**LPU83_pLPU83b_0279 FAD dependent oxidoreductase, Rhizobium favelukesii**

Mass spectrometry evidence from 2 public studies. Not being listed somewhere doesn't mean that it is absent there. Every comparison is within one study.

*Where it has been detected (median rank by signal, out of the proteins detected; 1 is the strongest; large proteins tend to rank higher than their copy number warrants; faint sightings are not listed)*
* cultured cells; rank 800 of 3300 (1 study)

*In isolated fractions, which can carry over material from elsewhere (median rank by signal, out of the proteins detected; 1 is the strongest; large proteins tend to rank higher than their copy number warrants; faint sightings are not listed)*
* cultured cells, membranes; rank 110 of 2800 (1 study)
* cultured cells, cytosol; rank 340 of 1800 (1 study)